Vsnl1, Visinin-like protein 1, Rattus norvegicus

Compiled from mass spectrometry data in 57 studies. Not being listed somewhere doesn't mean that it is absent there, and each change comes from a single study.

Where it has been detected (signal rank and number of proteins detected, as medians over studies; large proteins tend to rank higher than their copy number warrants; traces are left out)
* cerebral cortex: rank 20 of 3900 (1 study)
* medial prefrontal cortex: rank 61 of 4500 (1 study)
* lateral septum: rank 61 of 3800 (1 study)
* spinal cord: rank 110 of 5500 (4 studies, 73 to 140)
* spinal dorsal horn: rank 71 of 1700 (1 study)
* cerebellum molecular layer: rank 120 of 5100 (1 study)
* frontal cortex: rank 140 of 5800 (2 studies, 100 to 170)
* neocortex: rank 110 of 3300 (1 study)
* medial amygdala: rank 150 of 4500 (1 study)
* brain: rank 130 of 3100 (8 studies, middle half 94 to 250)
* hippocampus: rank 170 of 4000 (11 studies, middle half 140 to 210)
* nucleus accumbens: rank 210 of 5900 (2 studies, 68 to 350)
* cerebellar white matter: rank 200 of 4900 (1 study)
* trigeminal ganglion: rank 270 of 4800 (1 study)
* visual cortex: rank 200 of 1900 (1 study)
* cortical neurons: rank 580 of 3300 (2 studies, 320 to 840)
* neurointermediate lobe of pituitary: rank 870 of 7400 (2 studies, 860 to 880)
* ependymal cells: rank 500 of 1100 (1 study)
* primitive heart tube: rank 1300 of 7100 (1 study)
* lung: rank 1300 of 5100 (3 studies, 980 to 2800)
* left atrium: rank 1400 of 5600 (1 study)
* bone marrow mesenchymal stromal cells: rank 1700 of 7300 (1 study)
* INS-1E cells: rank 2000 of 10000 (1 study)
* right atrium: rank 1700 of 5700 (1 study)
* cochlea: rank 1200 of 2000 (1 study)

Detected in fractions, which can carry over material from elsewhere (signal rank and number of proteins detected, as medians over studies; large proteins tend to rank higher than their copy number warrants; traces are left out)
* frontal cortex, synaptosomes: rank 120 of 6700 (1 study)
* hippocampus, synaptosomes: rank 170 of 2100 (1 study)
* prefrontal cortex, synaptosol: rank 110 of 850 (1 study)
* hippocampus, synaptoneurosomes: rank 250 of 3800 (1 study)
* striatum, membranes: rank 200 of 2400 (1 study)
* prefrontal cortex, synaptosomes: rank 180 of 1800 (1 study)
* cultured neurons, membranes: rank 260 of 2300 (1 study)
* prefrontal cortex, non-synaptic mitochondria: rank 190 of 960 (1 study)
* brain, synaptic vesicles: rank 330 of 2300 (2 studies, 290 to 370)
* prefrontal cortex, cytosol: rank 240 of 1200 (2 studies, 230 to 260)
* INS-1E cells, cytoplasm: rank 830 of 6800 (1 study)
* L6 myoblasts, membranes: rank 1100 of 6200 (1 study)

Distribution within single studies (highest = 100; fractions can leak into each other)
* brain 100, lung 4
* fractions of INS-1E cells: cytoplasm 100, whole 30, nucleus 2, membranes 2

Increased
* membrane-enriched fraction of rat L6 myoblast cell line differentiated into myotubes; 3 days of differentiation vs undifferentiated myoblasts: 1.5x (n=3)
* neonatal rat ventricular myocytes in culture; Tbx18 transduction vs GFP transduction: 2x (n=5)
* rat primary oligodendrocyte precursor cells differentiated into oligodendrocytes in culture for 72 h after siRNA electroporation; Fbxw7 siRNA knockdown vs non-targeting control siRNA: 2x (n=5)

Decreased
* right cerebral cortex of adult rats; MCAO with 7 days reperfusion vs sham: 1.7x (n=4)

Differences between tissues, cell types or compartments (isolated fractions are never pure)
* Rattus norvegicus brain; synaptic vesicle fraction vs synaptosome fraction: 2.9x lower (n=3)
* Rattus norvegicus; brain vs liver: quantified only in brain (n=3)
* Rattus norvegicus INS-1E cells; cytoplasm vs total lysate: 2.6x higher (n=3)
* Rattus norvegicus INS-1E cells; membrane fraction vs total lysate: 15x lower (n=3)
* Rattus norvegicus INS-1E cells; nucleus vs total lysate: 11x lower (n=3)
* Rattus norvegicus; kidney vs lung: quantified only in lung (n=8, technical repeats)
* Rattus norvegicus; liver vs brain: quantified only in brain (n=8, technical repeats)